Low molecular weight serum proteins in gastric carcinoma patients after versus before surgery

Serum was taken from patients with gastric carcinoma before and after surgical removal of the tumour, and enriched for its smaller proteins before mass spectrometry. The operation itself causes an acute-phase response, in which the liver releases inflammatory proteins such as serum amyloid A. Gastrokine-1 is secreted by the stomach lining, so resection removes its main source.

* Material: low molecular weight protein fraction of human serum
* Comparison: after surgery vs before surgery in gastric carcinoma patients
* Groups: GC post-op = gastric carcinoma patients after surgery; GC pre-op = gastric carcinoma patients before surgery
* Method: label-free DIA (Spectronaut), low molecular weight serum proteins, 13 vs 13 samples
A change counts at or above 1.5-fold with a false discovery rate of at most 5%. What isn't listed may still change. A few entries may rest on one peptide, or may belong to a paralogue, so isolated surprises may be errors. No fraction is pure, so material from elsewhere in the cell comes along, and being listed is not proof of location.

Of 406 proteins tested, 9 were higher and 3 lower in “GC post-op” than in “GC pre-op”.

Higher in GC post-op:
SAA2: 35×, 12/13 agree; SAA1: 23×, 13/13 agree; LBP: 3.9×, 13/13 agree; ACTB/ACTG1: 2.1×, 12/13 agree; LRG1: 2.1×, 13/13 agree; PRTN3: 2×, 12/13 agree; DEFA1/DEFA3: 1.8×, 13/13 agree; SERPINA3: 1.8×, 12/13 agree; SERPINA10: 1.6×, 11/13 agree.

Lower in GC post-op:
GKN1: 13×, 3/3 agree; APOA4: 2.3×, 13/13 agree; CPQ: 1.6×, 13/13 agree.

Serum amyloid A-1 and A-2 rise strongly, with lipopolysaccharide-binding protein, leucine-rich alpha-2-glycoprotein and alpha-1-antichymotrypsin, all acute-phase reactants. Gastrokine-1 drops sharply, matching loss of gastric tissue. These changes reflect the operation as well as tumour removal.